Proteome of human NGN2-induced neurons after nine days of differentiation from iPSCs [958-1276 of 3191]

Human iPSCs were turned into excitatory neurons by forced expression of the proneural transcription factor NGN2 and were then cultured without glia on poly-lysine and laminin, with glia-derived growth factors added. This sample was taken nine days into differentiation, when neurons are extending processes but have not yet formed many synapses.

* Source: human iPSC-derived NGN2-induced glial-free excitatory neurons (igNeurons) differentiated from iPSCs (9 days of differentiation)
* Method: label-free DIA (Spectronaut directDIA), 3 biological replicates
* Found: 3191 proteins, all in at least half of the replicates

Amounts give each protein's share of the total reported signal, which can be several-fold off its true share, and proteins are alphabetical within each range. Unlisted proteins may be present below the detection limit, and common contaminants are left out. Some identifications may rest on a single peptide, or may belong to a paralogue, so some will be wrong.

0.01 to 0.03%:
* AAK1
* AASS
* ABHD10
* ABHD16A
* ACACA
* ACADM
* ACADVL
* ACP2
* ACSL3
* ACTL6A
* ADAR
* ADRM1
* ADSS2
* AFDN
* AIFM1
* AK4
* ALDOC
* ARF5
* ARF6
* ARHGAP1
* ARL2
* ARMCX3
* ATP2A2
* ATP5F1D
* ATP6V1C1
* ATP6V1D
* ATP6V1E1
* ATP8A1
* ATP9A
* ATXN10
* BAG6
* BTBD17
* CAB39
* CAD
* CAPZA2
* CBX1
* CCDC6
* CDIPT
* CEND1
* CHMP4B
* CLIP2
* CLN5
* CNN2
* CNOT1
* CNPY2
* CNTFR
* COPB1
* COPG2
* COPS2
* COPZ1
* COX6B1
* CPD
* CPSF7
* CRABP2
* CRIP2
* CSK
* CTNNA2
* CTPS2
* CYB5R1
* CYP51A1
* DAD1
* DCAF7
* DDX42
* DMTN
* DNAJC6
* DNM1
* DRAP1
* DST
* DYNLL1
* DYNLRB1
* DYNLT1
* ECI1
* EDC4
* EEF1A1P5
* EFTUD2
* EHD1
* EIF2A
* EIF3B
* EIF3D
* EIF4A2
* EIF5A
* ELOC
* EMD
* EPS15L1
* ERGIC1
* ESYT1
* EZR
* FAM241B
* FLOT1
* FSD1
* FTO
* FUBP3
* GCN1
* GDPD1
* GEMIN5
* GGH
* GLRX
* GLUD1
* GNAQ
* GNPDA1
* GORASP2
* GPRIN1
* GPS1
* GPX1
* GSDME
* GSPT2
* GSS
* HCFC1
* HDGFL3
* HDHD2
* HEBP2
* HIP1
* HLA-A
* HNRNPDL
* HNRNPR
* HNRNPUL1
* HPRT1
* HSD17B4
* HSPA12A
* IARS2
* IGF2BP2
* IGF2R
* INPP1
* IVD
* KBTBD11
* KIF21A
* KLC2
* KPNA3
* LANCL1
* LDB3
* LETM1
* LIN28B
* LPCAT1
* LRP1
* LSAMP
* LSM8
* MANF
* MAPK3
* MAPK8
* MCCC2
* MDN1
* MICAL1
* MORF4L1
* MPDU1
* MPHOSPH10
* MPST
* MTCL3
* MTPN
* MYCBP2
* MYG1
* MYL6
* MYO18A
* MYO1B
* NAE1
* NAMPT
* NANS
* NAPA
* NAPB
* NCAN
* NDRG1
* NDRG3
* NDUFB10
* NDUFS8
* NECAB2
* NEDD4L
* NEO1
* NIPSNAP3A
* NIT2
* NMT1
* NOP56
* NQO2
* NSDHL
* NUBP1
* NUDT5
* PACSIN2
* PAWR
* PCBP4
* PCDHB2
* PCYOX1L
* PDCD6
* PFKP
* PHF24
* PLA2G15
* PLAA
* PLCG1
* PLCL1
* PLXNA2
* PLXNA4
* PMPCB
* PMVK
* POLDIP3
* PPAT
* PPM1A
* PPM1B
* PPM1G
* PPP1CB
* PPP1R8
* PPP1R9B
* PPP2R5D
* PPP3CA
* PREPL
* PRKRA
* PRMT5
* PRPF6
* PRPF8
* PRR36
* PSIP1
* PSMD4
* PSME1
* PSMF1
* PSPH
* PTBP1
* PTMS
* PTPN1
* QARS1
* RAB11FIP2
* RAB18
* RAB21
* RAB3GAP2
* RAB5A
* RAB5B
* RAB6A
* RALA
* RANBP1
* RBBP4
* RBMX
* RCC2
* RGS10
* RHEB
* RIMS1
* RO60
* RPL18A
* RPL36
* RPL8
* RPS17
* RPS21
* RPS29
* RTRAF
* S100A11
* SARM1
* SART3
* SCARB2
* SDHA
* SDHB
* SEC61A1
* SEC61B
* SEC62
* SEMA4D
* SEPTIN6
* SERBP1
* SERPINI1
* SESTD1
* SF3A1
* SF3A3
* SH3GLB1
* SHTN1
* SLC16A1
* SLC25A11
* SLC25A24
* SLC44A2
* SLIRP
* SMG1
* SNAP25
* SNRNP200
* SNX18
* SNX2
* SOD2
* SRSF11
* SRSF9
* SSBP3
* SSRP1
* STAT3
* STX12
* STX1B
* SYNCRIP
* SYT11
* SYT3
* SYT7
* TBC1D24
* TBCD
* TECR
* TIAL1
* TIMM44
* TIMM50
* TMED4
* TMEFF1
* TMEM167A
* TMEM30A
* TMEM33
* TMOD2
* TMX1
* TOMM22
* TPD52L2
* TRA2B
* TRIM3
* TSN
* TTC1
* TWF2
* TXNDC9
* TXNRD1
* UBE2K
* UBE2O
* UBQLN2
* UBR4
* UBR5
* UBXN1
* UCHL5
* UNC45A
* UPF1
* UQCRQ
* VAC14
* VAPA
* VASP
* VWA5A
* XPO1
* YKT6
* YTHDF3
* ZNF207
* ZNF326